Proteins released by perigonadal fat explants from leptin receptor-deficient db/db mice (1 to 390 of 4300)

Male db/db mice, which lack a functional leptin receptor and become obese and diabetic, were kept on a low-fat chow diet and fasted for 24 hours. Their perigonadal fat pads were then minced and cultured for six hours in serum-free medium, and the proteins released into the medium were analysed. Cells and tissue fragments were filtered out of the collected medium.

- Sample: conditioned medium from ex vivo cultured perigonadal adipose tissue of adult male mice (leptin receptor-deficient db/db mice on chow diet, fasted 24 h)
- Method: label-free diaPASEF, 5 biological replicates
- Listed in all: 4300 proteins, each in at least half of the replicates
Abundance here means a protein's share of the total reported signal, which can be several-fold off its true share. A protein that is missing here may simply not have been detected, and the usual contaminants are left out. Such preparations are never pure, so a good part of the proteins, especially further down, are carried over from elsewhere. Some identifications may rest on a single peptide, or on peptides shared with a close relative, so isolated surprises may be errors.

1. Vim – Vimentin | 2.5%
2. Alb – Albumin | 2.4%
3. Ywhab – 14-3-3 protein beta/alpha | 1.9%
4. Lgals1 – Galectin-1 | 1.8%
5. Apoa1 – Apolipoprotein A-I | 1.2%
6. Tf – Serotransferrin | 1.2%
7. Prdx6 – Peroxiredoxin-6 | 0.89%
8. Prdx5 – Peroxiredoxin-5, mitochondrial | 0.78%
9. Ywhag – 14-3-3 protein gamma | 0.74%
10. Gpd1 – Glycerol-3-phosphate dehydrogenase [NAD(+)], cytoplasmic | 0.73%
11. Sncg – Gamma-synuclein | 0.69%
12. Gstm1 – Glutathione S-transferase Mu 1 | 0.69%
13. Fabp4 – Fatty acid-binding protein, adipocyte | 0.62%
14. Hbb-b1 – Hemoglobin subunit beta-1 | 0.62%
15. Pebp1 – Phosphatidylethanolamine-binding protein 1 | 0.59%
16. Tpi1 – Triosephosphate isomerase | 0.56%
17. Cavin1 – Caveolae-associated protein 1 | 0.53%
18. Dbi – Acyl-CoA-binding protein | 0.51%
19. Hba – Hemoglobin subunit alpha | 0.49%
20. Aldoa – Fructose-bisphosphate aldolase A | 0.48%
21. Hp – Haptoglobin | 0.45%
22. Hpx – Hemopexin | 0.44%
23. Hspe1 – 10 kDa heat shock protein, mitochondrial | 0.43%
24. Tuba1a – Tubulin alpha-1A chain | 0.43%
25. Eef1a1 – Elongation factor 1-alpha 1 | 0.42%
26. Fasn – Fatty acid synthase | 0.4%
27. Me1 – NADP-dependent malic enzyme | 0.4%
28. Hspa8 – Heat shock cognate 71 kDa protein | 0.39%
29. Sod1 – Superoxide dismutase [Cu-Zn] | 0.37%
30. Glul – Glutamine synthetase | 0.37%
31. Eno1 – Alpha-enolase | 0.37%
32. Rdx – Radixin | 0.37%
33. Ehd2 – EH domain-containing protein 2 | 0.36%
34. Gsto1 – Glutathione S-transferase omega-1 | 0.35%
35. Ca3 – Carbonic anhydrase 3 | 0.34%
36. Ldha – L-lactate dehydrogenase A chain | 0.34%
37. Pkm – Pyruvate kinase PKM | 0.33%
38. Kng1 – Kininogen-1 | 0.33%
39. Gstm2 – Glutathione S-transferase Mu 2 | 0.32%
40. Tubb4b – Tubulin beta-4B chain | 0.32%
41. Prdx1 – Peroxiredoxin-1 | 0.31%
42. Lgals8 – Galectin-8 | 0.31%
43. Idh1 – Isocitrate dehydrogenase [NADP] cytoplasmic | 0.29%
44. Tpt1 – Translationally-controlled tumor protein | 0.29%
45. Cfl1 – Cofilin-1 | 0.28%
46. Psme1 – Proteasome activator complex subunit 1 | 0.28%
47. Npc2 – NPC intracellular cholesterol transporter 2 | 0.28%
48. Ddt – D-dopachrome decarboxylase | 0.28%
49. Tkt – Transketolase | 0.28%
50. Serpina3m – Serine protease inhibitor A3M | 0.27%
51. Gstm3 – Glutathione S-transferase Mu 3 | 0.27%
52. Sod3 – Extracellular superoxide dismutase [Cu-Zn] | 0.26%
53. Gsn – Gelsolin | 0.26%
54. Gc – Vitamin D-binding protein | 0.25%
55. Lcp1 – Plastin-2 | 0.25%
56. G6pdx – Glucose-6-phosphate 1-dehydrogenase X | 0.25%
57. Ahsg – Alpha-2-HS-glycoprotein | 0.25%
58. Sh3bgrl – Adapter Sh3bgrl | 0.24%
59. Txn – Thioredoxin | 0.24%
60. Ppia – Peptidyl-prolyl cis-trans isomerase A | 0.24%
61. Nme2 – Nucleoside diphosphate kinase B | 0.24%
62. Apoa4 – Apolipoprotein A-IV | 0.24%
63. Acta1 – Actin, alpha skeletal muscle | 0.24%
64. Ftl1 – Ferritin light chain 1 | 0.23%
65. Pgam1 – Phosphoglycerate mutase 1 | 0.23%
66. Mdh1 – Malate dehydrogenase, cytoplasmic | 0.23%
67. Arhgdia – Rho GDP-dissociation inhibitor 1 | 0.22%
68. Myo15a – Unconventional myosin-XV | 0.22%
69. Tagln2 – Transgelin-2 | 0.21%
70. Apoe – Apolipoprotein E | 0.21%
71. Ttr – Transthyretin | 0.21%
72. Akr1a1 – Aldo-keto reductase family 1 member A1 | 0.21%
73. Serpina3n – Serine protease inhibitor A3N | 0.21%
74. Ywhae – 14-3-3 protein epsilon | 0.21%
75. Tpm4 – Tropomyosin alpha-4 chain | 0.2%
76. Serpina1a – Alpha-1-antitrypsin 1-1 | 0.2%
77. Pfn1 – Profilin-1 | 0.2%
78. Gstz1 – Maleylacetoacetate isomerase | 0.2%
79. Gpt – Alanine aminotransferase 1 | 0.2%
80. Acly – ATP-citrate synthase | 0.2%
81. Serpina1b – Alpha-1-antitrypsin 1-2 | 0.2%
82. Ywhaz – 14-3-3 protein zeta/delta | 0.2%
83. Gsta3 – Glutathione S-transferase A3 | 0.2%
84. Ak2 – Adenylate kinase 2, mitochondrial | 0.2%
85. Akr1b1 – Aldo-keto reductase family 1 member B1 | 0.19%
86. Plin1 – Perilipin-1 | 0.19%
87. Gdi2 – Rab GDP dissociation inhibitor beta | 0.19%
88. Tpm2 – Tropomyosin beta chain | 0.18%
89. Actn1 – Alpha-actinin-1 | 0.18%
90. Cavin3 – Caveolae-associated protein 3 | 0.18%
91. Ube2n – Ubiquitin-conjugating enzyme E2 N | 0.18%
92. H4c1 – Histone H4 | 0.18%
93. Vcp – Transitional endoplasmic reticulum ATPase | 0.18%
94. Cstb – Cystatin-B | 0.18%
95. Actb – Actin, cytoplasmic 1 | 0.18%
96. Ckb – Creatine kinase B-type | 0.18%
97. Cavin2 – Caveolae-associated protein 2 | 0.18%
98. Hnrnpa2b1 – Heterogeneous nuclear ribonucleoproteins A2/B1 | 0.18%
99. Vcl – Vinculin | 0.18%
100. Ces1d – Carboxylesterase 1D | 0.18%
101. Cycs – Cytochrome c, somatic | 0.18%
102. Hprt1 – Hypoxanthine-guanine phosphoribosyltransferase | 0.17%
103. Sparc – SPARC | 0.17%
104. Rps27a – Ubiquitin-ribosomal protein eS31 fusion protein | 0.17%
105. Ube2l3 – Ubiquitin-conjugating enzyme E2 L3 | 0.17%
106. Akap12 – A-kinase anchor protein 12 | 0.17%
107. Lgals3 – Galectin-3 | 0.17%
108. Tpm3 – Tropomyosin alpha-3 chain | 0.17%
109. Gon4l – GON-4-like protein | 0.17%
110. Calm1/Calm2/Calm3 – Calmodulin-1 | 0.17%
111. Fabp5 – Fatty acid-binding protein 5 | 0.17%
112. S100a6 – Protein S100-A6 | 0.17%
113. Scp2 – Sterol carrier protein 2 | 0.17%
114. Sptbn1 – Spectrin beta chain, non-erythrocytic 1 | 0.17%
115. Eif5a – Eukaryotic translation initiation factor 5A-1 | 0.16%
116. Lrrc59 – Leucine-rich repeat-containing protein 59 | 0.16%
117. H2ac11/H2ac12/H2ac13/… – Histone H2A type 1-G | 0.16%
118. Taldo1 – Transaldolase | 0.16%
119. Ces1c – Carboxylesterase 1C | 0.16%
120. Sod2 – Superoxide dismutase [Mn], mitochondrial | 0.16%
121. Rab7a – Ras-related protein Rab-7a | 0.15%
122. Ighg2b – Immunoglobulin heavy constant gamma 2B | 0.15%
123. Serpina1d – Alpha-1-antitrypsin 1-4 | 0.15%
124. Hspb1 – Heat shock protein beta-1 | 0.15%
125. Hsp90aa1 – Heat shock protein HSP 90-alpha | 0.15%
126. Rtn3 – Reticulon-3 | 0.15%
127. Sptan1 – Spectrin alpha chain, non-erythrocytic 1 | 0.15%
128. Ppp2r1a – Serine/threonine-protein phosphatase 2A 65 kDa regulatory subunit A alpha isoform | 0.15%
129. Rtn4 – Reticulon-4 | 0.15%
130. Gpi – Glucose-6-phosphate isomerase | 0.14%
131. Gmfb – Glia maturation factor beta | 0.14%
132. Mdh2 – Malate dehydrogenase, mitochondrial | 0.14%
133. Ppa1 – Inorganic pyrophosphatase | 0.14%
134. Mcam – Cell surface glycoprotein MUC18 | 0.14%
135. Phgdh – D-3-phosphoglycerate dehydrogenase | 0.14%
136. Anp32a – Acidic leucine-rich nuclear phosphoprotein 32 family member A | 0.14%
137. Actr5 – Actin-related protein 5 | 0.14%
138. Cmpk1 – UMP-CMP kinase | 0.14%
139. Eef2 – Elongation factor 2 | 0.14%
140. Lum – Lumican | 0.14%
141. Msn – Moesin | 0.14%
142. Pgd – 6-phosphogluconate dehydrogenase, decarboxylating | 0.14%
143. Map4 – Microtubule-associated protein 4 | 0.14%
144. Clic4 – Chloride intracellular channel protein 4 | 0.14%
145. Serpina3k – Serine protease inhibitor A3K | 0.14%
146. Pgam2 – Phosphoglycerate mutase 2 | 0.14%
147. Eef1b – Elongation factor 1-beta | 0.14%
148. Prdx2 – Peroxiredoxin-2 | 0.13%
149. Serpinc1 – Antithrombin-III | 0.13%
150. Glo1 – Lactoylglutathione lyase | 0.13%
151. Ncl – Nucleolin | 0.13%
152. S100a4 – Protein S100-A4 | 0.13%
153. Gltp – Glycolipid transfer protein | 0.13%
154. Npr3 – Atrial natriuretic peptide receptor 3 | 0.13%
155. Cyb5a – Cytochrome b5 | 0.13%
156. Psma5 – Proteasome subunit alpha type-5 | 0.13%
157. Pnp – Purine nucleoside phosphorylase | 0.13%
158. Blvra – Biliverdin reductase A | 0.13%
159. Osbp – Oxysterol-binding protein 1 | 0.13%
160. Fth1 – Ferritin heavy chain | 0.12%
161. Cap1 – Adenylyl cyclase-associated protein 1 | 0.12%
162. NaN | 0.12%
163. P4hb – Protein disulfide-isomerase | 0.12%
164. Cltb – Clathrin light chain B | 0.12%
165. Pgk1 – Phosphoglycerate kinase 1 | 0.12%
166. Ywhaq – 14-3-3 protein theta | 0.12%
167. Reep5 – Receptor expression-enhancing protein 5 | 0.12%
168. Flna – Filamin-A | 0.12%
169. Rab11b – Ras-related protein Rab-11B | 0.12%
170. Glrx3 – Glutaredoxin-3 | 0.12%
171. Ube2k – Ubiquitin-conjugating enzyme E2 K | 0.11%
172. Txndc17 – Thioredoxin domain-containing protein 17 | 0.11%
173. Cs – Citrate synthase, mitochondrial | 0.11%
174. Gstp1 – Glutathione S-transferase P 1 | 0.11%
175. Acaa2 – 3-ketoacyl-CoA thiolase, mitochondrial | 0.11%
176. Dstn – Destrin | 0.11%
177. Xpo5 – Exportin-5 | 0.11%
178. Blvrb – Flavin reductase (NADPH) | 0.11%
179. Vapb – Vesicle-associated membrane protein-associated protein B | 0.11%
180. Sh3bgrl3 – SH3 domain-binding glutamic acid-rich-like protein 3 | 0.11%
181. Hadh – Hydroxyacyl-coenzyme A dehydrogenase, mitochondrial | 0.11%
182. Ctsb – Cathepsin B | 0.11%
183. Gapdh – Glyceraldehyde-3-phosphate dehydrogenase | 0.11%
184. Pafah1b2 – Platelet-activating factor acetylhydrolase IB subunit alpha2 | 0.11%
185. Prdx3 – Thioredoxin-dependent peroxide reductase, mitochondrial | 0.11%
186. Klkb1 – Plasma kallikrein | 0.11%
187. Capza1 – F-actin-capping protein subunit alpha-1 | 0.11%
188. Ighm – Immunoglobulin heavy constant mu | 0.11%
189. Actg1 – Actin, cytoplasmic 2 | 0.1%
190. Selenbp1 – Methanethiol oxidase | 0.1%
191. Lyz2 – Lysozyme C-2 | 0.1%
192. Stip1 – Stress-induced-phosphoprotein 1 | 0.1%
193. Aldh1l1 – Cytosolic 10-formyltetrahydrofolate dehydrogenase | 0.1%
194. Comt – Catechol O-methyltransferase | 0.1%
195. Gda – Guanine deaminase | 0.1%
196. Ctsd – Cathepsin D | 0.1%
197. Lamc1 – Laminin subunit gamma-1 | 0.1%
198. Nme1 – Nucleoside diphosphate kinase A | 0.1%
199. Eef1d – Elongation factor 1-delta | 0.1%
200. Adh5 – Alcohol dehydrogenase class-3 | 0.099%
201. Adipoq – Adiponectin | 0.099%
202. Blmh – Bleomycin hydrolase | 0.098%
203. Pdia3 – Protein disulfide-isomerase A3 | 0.098%
204. Capg – Macrophage-capping protein | 0.098%
205. Adh1 – Alcohol dehydrogenase 1 | 0.098%
206. Rplp2 – Large ribosomal subunit protein P2 | 0.097%
207. Pygm – Glycogen phosphorylase, muscle form | 0.097%
208. Serpinf1 – Pigment epithelium-derived factor | 0.097%
209. Rbp4 – Retinol-binding protein 4 | 0.096%
210. Mgll – Monoglyceride lipase | 0.096%
211. Lamb1 – Laminin subunit beta-1 | 0.095%
212. Clta – Clathrin light chain A | 0.095%
213. Tpd52l2 – Tumor protein D54 | 0.095%
214. Rsu1 – Ras suppressor protein 1 | 0.095%
215. Hint1 – Adenosine 5'-monophosphoramidase HINT1 | 0.093%
216. Eef1g – Elongation factor 1-gamma | 0.093%
217. B2m – Beta-2-microglobulin | 0.092%
218. S100a10 – Protein S100-A10 | 0.092%
219. Cbr1 – Carbonyl reductase [NADPH] 1 | 0.092%
220. Ak3 – GTP:AMP phosphotransferase AK3, mitochondrial | 0.091%
221. Iqgap1 – Ras GTPase-activating-like protein IQGAP1 | 0.091%
222. Psma1 – Proteasome subunit alpha type-1 | 0.091%
223. Dhdh – Trans-1,2-dihydrobenzene-1,2-diol dehydrogenase | 0.091%
224. St13 – Hsc70-interacting protein | 0.091%
225. Acadl – Long-chain specific acyl-CoA dehydrogenase, mitochondrial | 0.091%
226. Eno2 – Gamma-enolase | 0.091%
227. Cav1 – Caveolin-1 | 0.09%
228. Myl6b – Myosin light chain 6B | 0.089%
229. Capns1 – Calpain small subunit 1 | 0.089%
230. Psma6 – Proteasome subunit alpha type-6 | 0.089%
231. Nnmt – Nicotinamide N-methyltransferase | 0.088%
232. Rps12 – Small ribosomal subunit protein eS12 | 0.088%
233. Pgm1 – Phosphoglucomutase-1 | 0.087%
234. Ube2v2 – Ubiquitin-conjugating enzyme E2 variant 2 | 0.087%
235. Nid1 – Nidogen-1 | 0.087%
236. C3 – Complement C3 | 0.086%
237. Cndp2 – Cytosolic non-specific dipeptidase | 0.086%
238. Hibadh – 3-hydroxyisobutyrate dehydrogenase, mitochondrial | 0.084%
239. Nap1l1 – Nucleosome assembly protein 1-like 1 | 0.084%
240. Idh3a – Isocitrate dehydrogenase [NAD] subunit alpha, mitochondrial | 0.084%
241. Park7 – Parkinson disease protein 7 homolog | 0.083%
242. Mtpn – Myotrophin | 0.083%
243. Rpl12 – Large ribosomal subunit protein uL11 | 0.083%
244. Xdh – Xanthine dehydrogenase/oxidase | 0.082%
245. Clec3b – Tetranectin | 0.082%
246. Usp5 – Ubiquitin carboxyl-terminal hydrolase 5 | 0.081%
247. Tubb2a – Tubulin beta-2A chain | 0.081%
248. Cnbp – CCHC-type zinc finger nucleic acid binding protein | 0.081%
249. Aco2 – Aconitate hydratase, mitochondrial | 0.08%
250. Pzp – Pregnancy zone protein | 0.08%
251. Orm1 – Alpha-1-acid glycoprotein 1 | 0.08%
252. F13a1 – Coagulation factor XIII A chain | 0.08%
253. Epb41l2 – Band 4.1-like protein 2 | 0.08%
254. Hsp90ab1 – Heat shock protein HSP 90-beta | 0.08%
255. Hnrnpk – Heterogeneous nuclear ribonucleoprotein K | 0.079%
256. Apoh – Beta-2-glycoprotein 1 | 0.079%
257. Fetub – Fetuin-B | 0.078%
258. Ighg1 – Ig gamma-1 chain C region secreted form | 0.078%
259. Ndrg2 – Protein NDRG2 | 0.078%
260. Psap – Prosaposin | 0.078%
261. Hspa9 – Stress-70 protein, mitochondrial | 0.078%
262. Capzb – F-actin-capping protein subunit beta | 0.078%
263. Ptpa – Serine/threonine-protein phosphatase 2A activator | 0.078%
264. Myl6 – Myosin light polypeptide 6 | 0.077%
265. Hebp1 – Heme-binding protein 1 | 0.077%
266. Dld – Dihydrolipoyl dehydrogenase, mitochondrial | 0.077%
267. Calr – Calreticulin | 0.077%
268. Igkc – Immunoglobulin kappa constant | 0.077%
269. Actn4 – Alpha-actinin-4 | 0.077%
270. Cfp – Properdin | 0.076%
271. Crip2 – Cysteine-rich protein 2 | 0.076%
272. Psmb5 – Proteasome subunit beta type-5 | 0.076%
273. Glod4 – Glyoxalase domain-containing protein 4 | 0.076%
274. Plaat3 – Phospholipase A and acyltransferase 3 | 0.076%
275. Clu – Clusterin | 0.076%
276. Pls3 – Plastin-3 | 0.076%
277. Cfb – Complement factor B | 0.075%
278. Rbmx – RNA-binding motif protein, X chromosome | 0.075%
279. Prkar2b – cAMP-dependent protein kinase type II-beta regulatory subunit | 0.074%
280. Bpnt1 – 3'(2'),5'-bisphosphate nucleotidase 1 | 0.074%
281. Aldh6a1 – Methylmalonate-semialdehyde/malonate-semialdehyde dehydrogenase [acylating], mitochondrial | 0.073%
282. Psme2 – Proteasome activator complex subunit 2 | 0.073%
283. Hspa5 – Endoplasmic reticulum chaperone BiP | 0.072%
284. Retnla – Resistin-like alpha | 0.072%
285. Ubl7 – Ubiquitin-like protein 7 | 0.072%
286. Galm – Galactose mutarotase | 0.072%
287. Cast – Calpastatin | 0.072%
288. Vps35 – Vacuolar protein sorting-associated protein 35 | 0.072%
289. Acyp2 – Acylphosphatase-2 | 0.072%
290. Stmn1 – Stathmin | 0.072%
291. Abracl – Costars family protein ABRACL | 0.071%
292. Baz2a – Bromodomain adjacent to zinc finger domain protein 2A | 0.071%
293. Gbe1 – 1,4-alpha-glucan-branching enzyme | 0.071%
294. Wdr1 – WD repeat-containing protein 1 | 0.071%
295. Vwa5a – von Willebrand factor A domain-containing protein 5A | 0.071%
296. Aldh1a7 – Aldehyde dehydrogenase, cytosolic 1 | 0.07%
297. Atp6v1g1 – V-type proton ATPase subunit G 1 | 0.07%
298. Gstm5 – Glutathione S-transferase Mu 5 | 0.069%
299. Mtfr1l – Mitochondrial fission regulator 1-like | 0.069%
300. Sorbs1 – Sorbin and SH3 domain-containing protein 1 | 0.069%
301. Vps26a – Vacuolar protein sorting-associated protein 26A | 0.069%
302. Gpx3 – Glutathione peroxidase 3 | 0.069%
303. Rrbp1 – Ribosome-binding protein 1 | 0.069%
304. Stx12 – Syntaxin-12 | 0.069%
305. Fh – Fumarate hydratase, mitochondrial | 0.069%
306. Ywhah – 14-3-3 protein eta | 0.068%
307. Capn2 – Calpain-2 catalytic subunit | 0.068%
308. Fis1 – Mitochondrial fission 1 protein | 0.068%
309. Ranbp1 – Ran-specific GTPase-activating protein | 0.068%
310. Arpc4 – Actin-related protein 2/3 complex subunit 4 | 0.068%
311. Arsb – Arylsulfatase B | 0.068%
312. Eif3j1 – Eukaryotic translation initiation factor 3 subunit J-A | 0.067%
313. Plin4 – Perilipin-4 | 0.067%
314. Ptgr2 – Prostaglandin reductase 2 | 0.067%
315. Eif4a1 – Eukaryotic initiation factor 4A-I | 0.067%
316. Ctss – Cathepsin S | 0.066%
317. Psmb1 – Proteasome subunit beta type-1 | 0.066%
318. Mpp1 – 55 kDa erythrocyte membrane protein | 0.066%
319. Ldhb – L-lactate dehydrogenase B chain | 0.066%
320. Rplp1 – Large ribosomal subunit protein P1 | 0.065%
321. Nap1l4 – Nucleosome assembly protein 1-like 4 | 0.065%
322. Ptma – Prothymosin alpha | 0.065%
323. Afm – Afamin | 0.065%
324. Rnh1 – Ribonuclease inhibitor | 0.065%
325. Psma7 – Proteasome subunit alpha type-7 | 0.065%
326. Ehd3 – EH domain-containing protein 3 | 0.065%
327. Rab1a – Ras-related protein Rab-1A | 0.064%
328. Naxe – NAD(P)H-hydrate epimerase | 0.064%
329. Marcks – Myristoylated alanine-rich C-kinase substrate | 0.063%
330. Cd93 – Complement component C1q receptor | 0.063%
331. Set – Protein SET | 0.063%
332. Abcb6 – ATP-binding cassette sub-family B member 6 | 0.063%
333. Capza2 – F-actin-capping protein subunit alpha-2 | 0.062%
334. Cyb5b – Cytochrome b5 type B | 0.062%
335. Tpd52 – Tumor protein D52 | 0.062%
336. Abhd14b – Putative protein-lysine deacylase ABHD14B | 0.062%
337. Palmd – Palmdelphin | 0.062%
338. Cltc – Clathrin heavy chain 1 | 0.062%
339. Cp – Ceruloplasmin | 0.062%
340. Prxl2b – Prostamide/prostaglandin F synthase | 0.062%
341. Atp6v1b2 – V-type proton ATPase subunit B, brain isoform | 0.061%
342. Gpd1l – Glycerol-3-phosphate dehydrogenase 1-like protein | 0.061%
343. Skp1 – S-phase kinase-associated protein 1 | 0.061%
344. Lta4h – Leukotriene A-4 hydrolase | 0.061%
345. Rplp0 – Large ribosomal subunit protein uL10 | 0.061%
346. Etfa – Electron transfer flavoprotein subunit alpha, mitochondrial | 0.061%
347. Echdc1 – Ethylmalonyl-CoA decarboxylase | 0.061%
348. Dctn2 – Dynactin subunit 2 | 0.06%
349. Ipo5 – Importin-5 | 0.06%
350. Arpc5 – Actin-related protein 2/3 complex subunit 5 | 0.06%
351. Ufm1 – Ubiquitin-fold modifier 1 | 0.06%
352. Eif2s1 – Eukaryotic translation initiation factor 2 subunit 1 | 0.06%
353. Atp6v1e1 – V-type proton ATPase subunit E 1 | 0.059%
354. Fhl1 – Four and a half LIM domains protein 1 | 0.059%
355. Psat1 – Phosphoserine aminotransferase | 0.059%
356. Calu – Calumenin | 0.059%
357. Cyrib – CYFIP-related Rac1 interactor B | 0.059%
358. Eci1 – Enoyl-CoA delta isomerase 1, mitochondrial | 0.059%
359. Sgta – Small glutamine-rich tetratricopeptide repeat-containing protein alpha | 0.059%
360. Syap1 – Synapse-associated protein 1 | 0.059%
361. Dusp3 – Dual specificity protein phosphatase 3 | 0.059%
362. Prep – Prolyl endopeptidase | 0.058%
363. Ostf1 – Osteoclast-stimulating factor 1 | 0.058%
364. Aco1 – Cytoplasmic aconitate hydratase | 0.058%
365. Fah – Fumarylacetoacetase | 0.058%
366. Azgp1 – Zinc-alpha-2-glycoprotein | 0.057%
367. Ybx1 – Y-box-binding protein 1 | 0.057%
368. Cotl1 – Coactosin-like protein | 0.057%
369. Col15a1 – Collagen alpha-1(XV) chain | 0.056%
370. Pepd – Xaa-Pro dipeptidase | 0.056%
371. Pygl – Glycogen phosphorylase, liver form | 0.056%
372. P3h2 – Prolyl 3-hydroxylase 2 | 0.056%
373. Gdi1 – Rab GDP dissociation inhibitor alpha | 0.056%
374. Dlst – Dihydrolipoyllysine-residue succinyltransferase component of 2-oxoglutarate dehydrogenase complex, mitochondrial | 0.056%
375. Actr1b – Beta-centractin | 0.056%
376. Anxa2 – Annexin A2 | 0.056%
377. Twf1 – Twinfilin-1 | 0.056%
378. Vapa – Vesicle-associated membrane protein-associated protein A | 0.056%
379. Lama4 – Laminin subunit alpha-4 | 0.056%
380. Etf1 – Eukaryotic peptide chain release factor subunit 1 | 0.056%
381. Pdia6 – Protein disulfide-isomerase A6 | 0.055%
382. Ddah1 – N(G),N(G)-dimethylarginine dimethylaminohydrolase 1 | 0.055%
383. Kpnb1 – Importin subunit beta-1 | 0.055%
384. Ran – GTP-binding nuclear protein Ran | 0.055%
385. Psmb2 – Proteasome subunit beta type-2 | 0.054%
386. Arcn1 – Coatomer subunit delta | 0.054%
387. Cops3 – COP9 signalosome complex subunit 3 | 0.054%
388. Lztfl1 – Leucine zipper transcription factor-like protein 1 | 0.054%
389. Hdhd2 – Haloacid dehalogenase-like hydrolase domain-containing protein 2 | 0.054%
390. Syncrip – Heterogeneous nuclear ribonucleoprotein Q | 0.054%

Vimentin and galectin-1 rank near the top alongside plasma proteins such as albumin, serotransferrin, apolipoprotein A-I and hemoglobin, which come from blood within the fat pad. Adipocyte proteins including Gpd1, FABP4 and fatty acid synthase are prominent. Many cytosolic enzymes and chaperones are also present, so the medium likely contains material leaked from damaged cells as well as secreted proteins. Values are each protein's share of the total measured protein intensity, not absolute amounts.